Kin, DNA/RNA-binding protein KIN17 in Rattus norvegicus [D3ZRI6]

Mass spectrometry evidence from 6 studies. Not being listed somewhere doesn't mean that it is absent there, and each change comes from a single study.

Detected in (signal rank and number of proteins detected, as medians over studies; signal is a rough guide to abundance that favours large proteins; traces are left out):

• R28 cells: rank 1700 of 4200 (1 study)
• INS-1 cells: rank 2000 of 5000 (1 study)
• heart primordium: rank 3500 of 7200 (1 study)
• primitive heart tube: rank 3600 of 7100 (1 study)
• INS-1E cells: rank 4300 of 10000 (1 study)
• neurointermediate lobe of pituitary: rank 4300 of 7300 (2 studies, 4200 to 4500)

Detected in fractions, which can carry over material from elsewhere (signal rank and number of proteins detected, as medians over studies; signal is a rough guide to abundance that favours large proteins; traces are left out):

• INS-1E cells, nucleus: rank 2200 of 9300 (1 study)
• INS-1E cells, membranes: rank 2300 of 9300 (1 study)

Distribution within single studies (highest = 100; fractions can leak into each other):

• fractions of INS-1E cells: nucleus 100, membranes 85, whole 34, cytoplasm 18

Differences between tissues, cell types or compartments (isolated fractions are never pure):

• cytoplasm vs total lysate, in Rattus norvegicus INS-1E cells: 2.9-fold lower (n=3)
• membrane fraction vs total lysate, in Rattus norvegicus INS-1E cells: 2.1-fold higher (n=3)
• nucleus vs total lysate, in Rattus norvegicus INS-1E cells: 2.8-fold higher (n=3)